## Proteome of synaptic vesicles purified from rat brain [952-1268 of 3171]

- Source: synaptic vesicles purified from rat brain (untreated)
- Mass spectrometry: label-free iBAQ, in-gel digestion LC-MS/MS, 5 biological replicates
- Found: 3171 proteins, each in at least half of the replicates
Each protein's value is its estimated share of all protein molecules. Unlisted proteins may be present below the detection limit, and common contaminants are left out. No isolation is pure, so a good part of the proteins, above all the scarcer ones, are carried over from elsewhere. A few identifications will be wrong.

Symbol	Accession	Protein name	Amount (ppm)	Seen in
Fh	P14408	Fumarate hydratase, mitochondrial	24	5/5
Clta	P08081	Clathrin light chain A	24	5/5
Elavl1	B5DF91	ELAV-like protein 1	24	5/5
Rae1	Q3SWS8	mRNA export factor	24	5/5
Uchl5	Q5HZY3	Ubiquitin carboxyl-terminal hydrolase	24	4/5
Inpp5j	Q9JMC1	Phosphatidylinositol 4,5-bisphosphate 5-phosphatase A	24	5/5
Ranbp9	F1LVV3	RAN binding protein 9	24	5/5
Hmgcll1	D4A5C3	3-hydroxy-3-methylglutaryl-CoA lyase, cytoplasmic	24	5/5
Dnajb11	Q6TUG0	DnaJ homolog subfamily B member 11	24	5/5
Atp2b3	Q64568	Plasma membrane calcium-transporting ATPase 3	24	5/5
Necap1	P69682	Adaptin ear-binding coat-associated protein 1	24	5/5
Dars1	P15178	Aspartate--tRNA ligase, cytoplasmic	24	5/5
Eif2s3/Eif2s3y	P81795	Eukaryotic translation initiation factor 2 subunit 3, X-linked	24	5/5
Cdc42bpb	Q7TT49	Serine/threonine-protein kinase MRCK beta	23	5/5
Gfpt1	P82808	Glutamine--fructose-6-phosphate aminotransferase [isomerizing] 1	23	5/5
Copb1	P23514	Coatomer subunit beta	23	5/5
Synpo	Q9Z327	Synaptopodin	23	5/5
Eef1d	Q68FR9	Elongation factor 1-delta	23	5/5
Lactb	D3ZFJ6	Serine beta-lactamase-like protein LACTB, mitochondrial	23	5/5
Cspg5	Q9ERQ6	Chondroitin sulfate proteoglycan 5	23	5/5
Map1a	P34926	Microtubule-associated protein 1A	23	5/5
App	P08592	Amyloid-beta precursor protein	23	5/5
Madd	A0A0G2KA27	MAP kinase-activating death domain protein	23	5/5
Tpi1	P48500	Triosephosphate isomerase	23	5/5
Syngap1	Q9QUH6	Ras/Rap GTPase-activating protein SynGAP	23	5/5
Syt6	Q62746	Synaptotagmin-6	23	5/5
Scfd2	Q5U2R9	Sec1 family domain containing 2	23	5/5
Pdhb	P49432	Pyruvate dehydrogenase E1 component subunit beta, mitochondrial	23	5/5
Pebp1	P31044	Phosphatidylethanolamine-binding protein 1	23	5/5
Syt7	Q62747	Synaptotagmin-7	22	5/5
Map3k5	D3ZW27	mitogen-activated protein kinase kinase kinase	22	5/5
Cabcoco1	D3ZD36	Ciliary associated calcium binding coiled-coil 1	22	5/5
Myl12b/Rlc-a/Myl9	P18666	Myosin regulatory light chain 12B	22	5/5
Agap2	Q8CGU4	Arf-GAP with GTPase, ANK repeat and PH domain-containing protein 2	22	5/5
Nherf1	Q9JJ19	Na(+)/H(+) exchange regulatory cofactor NHE-RF1	22	5/5
Atic	O35567	Bifunctional purine biosynthesis protein ATIC	22	5/5
Aire	D3ZV49	Autoimmune regulator	22	5/5
Vps35l	A0A0G2JUM2	VPS35 endosomal protein-sorting factor-like	22	5/5
Psmd9	Q9WTV5	26S proteasome non-ATPase regulatory subunit 9	22	5/5
Sacs	D4A1D3	Sacsin	22	5/5
Emc8	Q5FVL2	ER membrane protein complex subunit 8	22	5/5
Yipf2	Q5XIT3	Protein YIPF2	22	5/5
Caskin1	Q8VHK2	Caskin-1	22	5/5
H2aj/H2ac25	A9UMV8	Histone H2A.J	22	5/5
Psme1	Q63797	Proteasome activator complex subunit 1	22	5/5
Sema4f	Q9Z143	Semaphorin-4F	22	5/5
Map1lc3b	Q62625	Microtubule-associated protein 1 light chain 3 beta	22	5/5
Suclg1	P13086	Succinate--CoA ligase [ADP/GDP-forming] subunit alpha, mitochondrial	22	5/5
Cmtm5	D3ZQ46	CKLF-like MARVEL transmembrane domain containing 5	22	5/5
Dhx9	D4A9D6	RNA helicase	22	5/5
Arhgap44	F1LQX4	Rho GTPase-activating protein 44	22	5/5
Rpn1	P07153	Dolichyl-diphosphooligosaccharide--protein glycosyltransferase subunit 1	22	5/5
Arhgef7	A0A0G2QC21	Rho guanine nucleotide exchange factor 7	22	5/5
Lpcat4	D3ZR52	Lysophosphatidylcholine acyltransferase 4	22	5/5
Gas7	O55148	Growth arrest-specific protein 7	22	5/5
Gba	B2RYC9	Glucosylceramidase	22	5/5
Clptm1	B2RYF6		21	5/5
Gsn	Q68FP1	Gelsolin	21	5/5
Cdc23	F1LRQ6	Cell division cycle protein 23 homolog	21	5/5
Impdh2	E9PU28	Inosine-5'-monophosphate dehydrogenase 2	21	5/5
Ankrd63	D3ZKY6		21	5/5
Scn2b	P54900	Sodium channel regulatory subunit beta-2	21	5/5
Wdr26	F1LTR1	WD repeat-containing protein 26	21	5/5
Qars1	Q66H61	Glutamine--tRNA ligase	21	5/5
Mark3	Q8VHF0	MAP/microtubule affinity-regulating kinase 3	21	5/5
Vps50	F1LSG8	Syndetin	21	5/5
Coro2a	A0A0G2QC56	Coronin	21	5/5
Kcnk1	Q9Z2T2	Potassium channel subfamily K member 1	21	5/5
Maea	Q5RKJ1	E3 ubiquitin-protein transferase MAEA	21	5/5
Omg	F7EYB9	Oligodendrocyte-myelin glycoprotein	21	5/5
Pdzd8	D3ZXY2	PDZ domain-containing protein 8	21	5/5
Upf1	A0A0U1RS25	Regulator of nonsense transcripts 1	21	5/5
Eefsec	D3Z9S4	Eukaryotic elongation factor, selenocysteine-tRNA-specific	21	5/5
Snca	P37377	Alpha-synuclein	20	5/5
Ilvbl	D4ACG2	2-hydroxyacyl-CoA lyase 2	20	5/5
Acadvl	P45953	Very long-chain specific acyl-CoA dehydrogenase, mitochondrial	20	5/5
Sipa1l1	O35412	Signal-induced proliferation-associated 1-like protein 1	20	5/5
Ube2n	Q9EQX9	Ubiquitin-conjugating enzyme E2 N	20	5/5
Kif5b	Q2PQA9	Kinesin-1 heavy chain	20	5/5
Tmem181	B4F7D5	RGD1566403 protein	20	5/5
Hyou1	Q63617	Hypoxia up-regulated protein 1	20	5/5
Atp1a2	P06686	Sodium/potassium-transporting ATPase subunit alpha-2	20	5/5
Commd9	Q3MIE7	COMM domain containing 9	20	5/5
Itsn1	Q9WVE9	Intersectin-1	20	5/5
Exoc2	O54921	Exocyst complex component 2	20	5/5
Dhrs7b	Q5RJY4	Dehydrogenase/reductase SDR family member 7B	20	5/5
Mdh1	O88989	Malate dehydrogenase, cytoplasmic	20	5/5
Tlnrd1	Q5BJV3	Talin rod domain-containing protein 1	20	5/5
Matr3	P43244	Matrin-3	20	5/5
Mdh2	P04636	Malate dehydrogenase, mitochondrial	20	5/5
Mxra7	M0RA39	Matrix remodeling associated 7	20	5/5
Ldah	Q5HZX7	Lipid droplet-associated hydrolase	20	5/5
Trim23	P36407	E3 ubiquitin-protein ligase TRIM23	20	5/5
Htra2	B0BNB9	Serine protease HTRA2, mitochondrial	20	5/5
Tmed9	Q5I0E7	Transmembrane emp24 domain-containing protein 9	20	5/5
Rptor	D3ZDU2	Regulatory associated protein of MTOR, complex 1	20	5/5
Myh10	Q9JLT0	Myosin-10	20	5/5
Spcs3	Q568Z4	Signal peptidase complex subunit 3	20	5/5
Pitpna	P16446	Phosphatidylinositol transfer protein alpha isoform	20	5/5
Rab34	Q5U1Y1	Ras-related protein Rab-34	20	5/5
Ggt1	P07314	Glutathione hydrolase 1 proenzyme	20	5/5
Exoc4	Q62824	Exocyst complex component 4	20	5/5
Hspa13	O35162	Heat shock 70 kDa protein 13	19	5/5
Clasp2	Q99JD4	CLIP-associating protein 2	19	5/5
Iars1	F1LS86	Isoleucine--tRNA ligase, cytoplasmic	19	5/5
Rps24	P62850	Small ribosomal subunit protein eS24	19	5/5
Clvs2	A6JUQ6	Clavesin-2	19	5/5
Cd63	P28648	CD63 antigen	19	5/5
Dynll1	P63170	Dynein light chain 1, cytoplasmic	19	5/5
Gmds	Q3MHS7	GDP-mannose 4,6 dehydratase	19	5/5
Emc3	Q5U2V8	ER membrane protein complex subunit 3	19	5/5
Cap1	Q08163	Adenylyl cyclase-associated protein 1	19	5/5
Aimp1	Q4G079	Aminoacyl tRNA synthetase complex-interacting multifunctional protein 1	19	5/5
Sh3d21	F6PUS4	SH3 domain containing 21	19	5/5
Rab29	Q63481	Ras-related protein Rab-7L1	19	5/5
Hnrnpa0	F1M3H8	Heterogeneous nuclear ribonucleoprotein A0	19	5/5
Skp1	Q6PEC4	S-phase kinase-associated protein 1	19	5/5
Q4G008	Q4G008	Uncharacterized protein KIAA0930 homolog	19	5/5
Phka2	F1M1C9		19	5/5
Rasgrf1	P28818	Ras-specific guanine nucleotide-releasing factor 1	19	5/5
Trim3	O70277	Tripartite motif-containing protein 3	19	5/5
Pdha1	P26284	Pyruvate dehydrogenase E1 component subunit alpha, somatic form, mitochondrial	19	5/5
Nectin1	F1LNP8	Nectin-1	19	5/5
Gria3	P19492	Glutamate receptor 3	19	5/5
Glb1	D3ZUM4	Beta-galactosidase	19	5/5
Ruvbl1	P60123	RuvB-like 1	19	5/5
Eipr1	Q5PPK9	EARP and GARP complex-interacting protein 1	19	5/5
Epdr1	Q5XII0	Mammalian ependymin-related protein 1	19	5/5
Ykt6	Q5EGY4	Synaptobrevin homolog YKT6	19	5/5
Mycbp2	D4A2D3		19	5/5
Atp2b4	Q64542	Plasma membrane calcium-transporting ATPase 4	19	5/5
Gnb5	P62882	Guanine nucleotide-binding protein subunit beta-5	18	5/5
Fkbp8	Q3B7U9	Peptidyl-prolyl cis-trans isomerase FKBP8	18	5/5
Mtmr6	A0A0G2JXT6	Phosphatidylinositol-3,5-bisphosphate 3-phosphatase MTMR6	18	5/5
Tmco1	Q5I0H4	Calcium load-activated calcium channel	18	5/5
Jup	Q6P0K8	Junction plakoglobin	18	5/5
Lamp2	P17046	Lysosome-associated membrane glycoprotein 2	18	5/5
Plscr3	Q6QBQ4	Phospholipid scramblase 3	18	5/5
Adam23	D3ZT36	ADAM metallopeptidase domain 23	18	5/5
C1ql3	D4A3T5	Adiponectin j	18	5/5
Dera	F1M1H0	deoxyribose-phosphate aldolase	18	5/5
Ralgapa1	O55007	Ral GTPase-activating protein subunit alpha-1	18	5/5
Pnma2	D4A068	PNMA family member 2	18	5/5
Zdhhc2	Q9JKR5	Palmitoyltransferase ZDHHC2	18	5/5
Rusf1	Q499P8	RUS family member 1	18	5/5
Lman2	B0BNG3	Lman2 protein	18	5/5
Lipe	P15304	Hormone-sensitive lipase	18	5/5
Tsc2	P49816	Tuberin	18	5/5
P56571	P56571	ES1 protein homolog, mitochondrial	18	4/5
Tubgcp2	B2RYP8		18	5/5
RGD1559441	F1M1I3		18	5/5
Dnaja2	O35824	DnaJ homolog subfamily A member 2	18	5/5
Dpm3	D3ZIJ5	Dolichol-phosphate mannosyltransferase subunit 3	18	5/5
Gpx1	P04041	Glutathione peroxidase 1	17	5/5
Emc1	D4A994	ER membrane protein complex subunit 1	17	5/5
Esyt2	D3ZJ32	Extended synaptotagmin-2	17	5/5
Eef2	P05197	Elongation factor 2	17	5/5
Ampd3	O09178	AMP deaminase 3	17	5/5
Atp9b	D4ABB8	Probable phospholipid-transporting ATPase IIB	17	5/5
Stx8	Q9Z2Q7	Syntaxin-8	17	5/5
Cab39l	Q5XIJ7	Calcium binding protein 39-like	17	5/5
Srp54	Q6AYB5	Signal recognition particle subunit SRP54	17	5/5
Ampd2	Q02356	AMP deaminase 2	17	5/5
Cntfr	Q08406	Ciliary neurotrophic factor receptor subunit alpha	17	5/5
Map4	A0A0G2JW88	Microtubule-associated protein	17	5/5
Khdrbs1	Q91V33	KH domain-containing, RNA-binding, signal transduction-associated protein 1	17	5/5
Gsta3/Gsta5/Gsta2/…	P04904	Glutathione S-transferase alpha-3	17	5/5
Aimp2	Q32PX2	Aminoacyl tRNA synthase complex-interacting multifunctional protein 2	17	5/5
Gstm1	P04905	Glutathione S-transferase Mu 1	17	5/5
Mboat7	G3V7N6	Leukocyte receptor cluster member 4	17	5/5
Rasgrf2	Q99JE4	Ras-specific guanine nucleotide-releasing factor 2	17	5/5
Tmem63c	D3ZNF5	Osmosensitive cation channel TMEM63C	17	5/5
Cdc16	Q4V884	CDC16 cell division cycle 16 homolog (S. cerevisiae)	17	5/5
Prrt1	Q6MG82	Proline-rich transmembrane protein 1	17	5/5
Ass1	P09034	Argininosuccinate synthase	17	5/5
Dock9	F1LSM8	Dedicator of cytokinesis 9	17	5/5
Pi4ka	O08662	Phosphatidylinositol 4-kinase alpha	17	5/5
Tmem222	B0BNM0	Tmem222 protein	17	5/5
Cd34	B1PLB1	CD34 antigen isoform 2	17	5/5
Nrxn1	Q63372	Neurexin-1	17	5/5
Skic2	A0A0G2QC02	SKI2 subunit of superkiller complex	16	5/5
Chmp6	D3ZDR2	Charged multivesicular body protein 6	16	5/5
Elp5	Q6IUP3	Elongator complex protein 5	16	5/5
Slc6a11	P31647	Sodium- and chloride-dependent GABA transporter 3	16	5/5
Ccz1	A0A140UHX9	CCZ1 homolog, vacuolar protein trafficking and biogenesis associated	16	5/5
Dock4	F1LZ81	Dedicator of cytokinesis 4	16	5/5
S100a13	D3ZTB5		16	5/5
Tspan2	Q9JJW1	Tetraspanin-2	16	4/5
Mtmr2	D3ZA31	Phosphatidylinositol-3,5-bisphosphate 3-phosphatase MTMR2	16	5/5
Erlin2	B5DEH2	Erlin-2	16	5/5
Pabpc1	Q9EPH8	Polyadenylate-binding protein 1	16	5/5
Anapc7	D3ZIT4	Anaphase promoting complex subunit 7	16	5/5
Herc2	A0A0G2JUC9	E3 ubiquitin-protein ligase HERC2	16	5/5
Nap1l4	Q5U2Z3	Nucleosome assembly protein 1-like 4	16	5/5
Pcmt1	P22062	Protein-L-isoaspartate(D-aspartate) O-methyltransferase	16	5/5
Atp8a2	D4A3X6	Phospholipid-transporting ATPase	16	5/5
Skic8	Q4V7A0	Superkiller complex protein 8	16	5/5
Osbpl8	A0A0G2JXN8	Oxysterol-binding protein	16	5/5
Lingo1	G3V881		16	5/5
Prdx4	Q9Z0V5	Peroxiredoxin-4	16	5/5
Fam98a	Q5FWT1	Protein FAM98A	16	5/5
Scfd1	Q62991	Sec1 family domain-containing protein 1	16	5/5
Cul9	A0A0G2K652	Cullin-9	16	5/5
Uggt1	Q9JLA3	UDP-glucose:glycoprotein glucosyltransferase 1	16	5/5
A0A0G2JUD4	A0A0G2JUD4		16	5/5
Emc7	D3ZQL1	Endoplasmic reticulum membrane protein complex subunit 7	15	5/5
Ptbp2	Q66H20	Polypyrimidine tract-binding protein 2	15	5/5
Rcn2	Q62703	Reticulocalbin-2	15	5/5
Camsap3	D3ZXQ2	Calmodulin regulated spectrin-associated protein family, member 3	15	5/5
Tpp1	Q9EQV6	Tripeptidyl-peptidase 1	15	5/5
Slc7a4	B5DFJ0	Solute carrier family 7, member 4	15	5/5
Ap3m1	P53676	AP-3 complex subunit mu-1	15	5/5
Spint2	Q6P796	Kunitz-type protease inhibitor 2	15	5/5
Prkab2	Q9QZH4	5'-AMP-activated protein kinase subunit beta-2	15	5/5
Rbmxrtl/Rbmxl1	P84586	RNA-binding motif protein, X chromosome retrogene-like	15	5/5
Golga7b	F1M362	Golgin A7 family, member B	15	5/5
Gfod1	D3ZR63		15	5/5
Gapvd1	D4A022	GTPase activating protein and VPS9 domains 1	15	5/5
Map2k2	P36506	Dual specificity mitogen-activated protein kinase kinase 2	15	5/5
Rundc3b	Q3B7K9	RUN domain-containing protein 3B	15	5/5
Fabp7	P55051	Fatty acid-binding protein, brain	15	5/5
Ruvbl2	G3V8T5	RuvB-like helicase	15	5/5
Ophn1	P0CAX5	Oligophrenin-1	15	5/5
Auh	F1LU71	Methylglutaconyl-CoA hydratase, mitochondrial	15	5/5
Klc1	P37285	Kinesin light chain 1	15	5/5
Rtca	Q68FS8	RNA 3'-terminal phosphate cyclase	15	5/5
Vps26c	E9PU42	Vacuolar protein sorting-associated protein 26C	15	5/5
Sdcbp	Q9JI92	Syntenin-1	15	5/5
Ctnna2	D4A6H8	Catenin alpha-2	15	5/5
Mark1	O08678	Serine/threonine-protein kinase MARK1	15	5/5
Ormdl2	D4A2I4	ORMDL sphingolipid biosynthesis regulator 2	15	5/5
Ccdc92	D3ZBX9	Coiled-coil domain containing 92	15	5/5
Pef1	Q641Z8	Peflin	15	4/5
Inpp4a	Q62784	Inositol polyphosphate-4-phosphatase type I A	15	5/5
Skic3	D3ZL50	SKI3 subunit of superkiller complex	15	5/5
Atat1	Q6MG11	Alpha-tubulin N-acetyltransferase 1	15	5/5
Cnrip1	Q5M7A7	CB1 cannabinoid receptor-interacting protein 1	15	5/5
Abhd17a	Q5XIJ5	Alpha/beta hydrolase domain-containing protein 17A	15	5/5
Celf2	Q792H5	CUGBP Elav-like family member 2	15	5/5
Hadhb	Q60587	Trifunctional enzyme subunit beta, mitochondrial	14	5/5
Aplp2	P15943	Amyloid beta precursor like protein 2	14	5/5
Use1	F1LQ22	Vesicle transport protein USE1	14	5/5
Fus	Q5PQK2	Fus RNA binding protein	14	5/5
Slc16a1	P53987	Monocarboxylate transporter 1	14	5/5
Erh	B2RYQ5	Enhancer of rudimentary homolog	14	5/5
Epb41l1	Q9WTP0	Band 4.1-like protein 1	14	5/5
Eif4g3	D4A554	Eukaryotic translation initiation factor 4 gamma, 3	14	5/5
Plxna4	D3ZES7	Plexin-A4	14	5/5
Scai	F1M3P6	Protein SCAI	14	5/5
Zw10	Q4V8C2	Centromere/kinetochore protein zw10 homolog	14	5/5
Yipf5	Q5XID0	Protein YIPF5	14	5/5
H3-3b	Q6LED0	Histone H3.1	14	5/5
Ntrk3	Q03351	NT-3 growth factor receptor	14	5/5
Arf5	P84083	ADP-ribosylation factor 5	14	5/5
Tmem205	D3ZJZ0	Transmembrane protein 205	14	5/5
Commd4	A0A0G2K6N9	COMM domain containing 4	14	5/5
Wdr45	Q5U2Y0	WD repeat domain phosphoinositide-interacting protein 4	14	5/5
Mog	Q63345	Myelin-oligodendrocyte glycoprotein	14	5/5
Matk	P41243	Megakaryocyte-associated tyrosine-protein kinase	14	5/5
Ahcyl1	B5DFN2	S-adenosylhomocysteine hydrolase-like protein 1	14	5/5
Tmem68	D3ZF19	Transmembrane protein 68	14	5/5
Wbp2	Q8R478	WW domain-binding protein 2	14	5/5
Ncstn	Q8CGU6	Nicastrin	14	5/5
Grm3	P31422	Metabotropic glutamate receptor 3	14	5/5
Commd2	D3ZLN7	COMM domain containing 2	14	5/5
G4	Q6MG51	Uncharacterized protein C6orf47 homolog	14	5/5
Eif4g2	F1LN59		14	5/5
Lin7c	Q792I0	Protein lin-7 homolog C	14	5/5
Ralb	P36860	Ras-related protein Ral-B	14	5/5
Igsf21	M0RAS4	Immunoglobulin superfamily member 21	14	5/5
Vps39	E9PT04	VPS39 subunit of HOPS complex	14	5/5
Ddost	Q641Y0	Dolichyl-diphosphooligosaccharide--protein glycosyltransferase 48 kDa subunit	14	5/5
Fam120a	D4AB03	Family with sequence similarity 120 member A	14	5/5
Rps28	P62859	Small ribosomal subunit protein eS28	14	5/5
Copb2	O35142	Coatomer subunit beta'	14	5/5
Spire1	D3ZEX7	Spire-type actin nucleation factor 1	14	5/5
Ccdc136	D4AAR7	Coiled-coil domain containing 136	14	5/5
Susd2	A0A0G2K0Q8	Sushi domain containing 2	14	5/5
Dnm1l	O35303	Dynamin-1-like protein	14	5/5
Hsd17b10	O70351	3-hydroxyacyl-CoA dehydrogenase type-2	14	5/5
Cpm	D4A9Q5		14	5/5
Gabarapl2	P60522	Gamma-aminobutyric acid receptor-associated protein-like 2	14	5/5
Ralgapb	A0A0G2K0K8	Ral GTPase activating protein non-catalytic subunit beta	14	5/5
A0A0G2JWY6	A0A0G2JWY6		14	5/5
Hist1h2bl	Q00715	Histone H2B type 1	13	5/5
Camkv	Q63092	CaM kinase-like vesicle-associated protein	13	5/5
Snd1	Q66X93	Staphylococcal nuclease domain-containing protein 1	13	5/5
Stx3	Q08849	Syntaxin-3	13	5/5
Fyn	Q62844	Tyrosine-protein kinase Fyn	13	5/5
Vmp1	Q91ZQ0	Vacuole membrane protein 1	13	5/5
Cpne8	B5DEX3	Copine-8	13	5/5
Pgam1	P25113	Phosphoglycerate mutase 1	13	5/5
Pcdh1	A0A0G2K6T9	Protocadherin 1	13	5/5
Arhgdia	Q5XI73	Rho GDP-dissociation inhibitor 1	13	5/5
Selenot	Q1H5H1	Thioredoxin reductase-like selenoprotein T	13	5/5
Coasy	Q5XIA5	Bifunctional coenzyme A synthase	13	5/5
Zfyve27	Q6P7B7	Protrudin	13	5/5
Fsd1	B1H2A2	Fibronectin type III and SPRY domain-containing protein 1	13	5/5
Atp1b3	Q63377	Sodium/potassium-transporting ATPase subunit beta-3	13	5/5
Usp46	F1M625	Ubiquitin carboxyl-terminal hydrolase 46	13	5/5
Eef1e1	B2RYN3		13	5/5
H4c2	P62804	Histone H4	13	5/5
Gdap1	D4A5X7	Ganglioside-induced differentiation-associated protein 1	13	5/5
Slc12a6	G3V6N7	Solute carrier family 12, member 6	13	5/5
Kars1	Q5XIM7	Lysine--tRNA ligase	13	5/5
F1M3U4	F1M3U4		13	5/5
Slc1a3	P24942	Excitatory amino acid transporter 1	13	5/5
Prkaa1	P54645	5'-AMP-activated protein kinase catalytic subunit alpha-1	13	5/5
Mvp	Q62667	Major vault protein	13	5/5
Atg2a	D3ZT64	Autophagy related 2A	13	5/5
Ppp2r1a	Q5XI34	Protein phosphatase 2 scaffold subunit A alpha	13	5/5
Cltb	P08082	Clathrin light chain B	13	5/5
Asap1	Q1AAU6	Arf-GAP with SH3 domain, ANK repeat and PH domain-containing protein 1	13	5/5
Hsp90b1	Q66HD0	Endoplasmin	13	5/5
Ran	P62828	GTP-binding nuclear protein Ran	13	5/5
Ywhaq	P68255	14-3-3 protein theta	13	5/5
Crym	Q9QYU4	Ketimine reductase mu-crystallin	13	5/5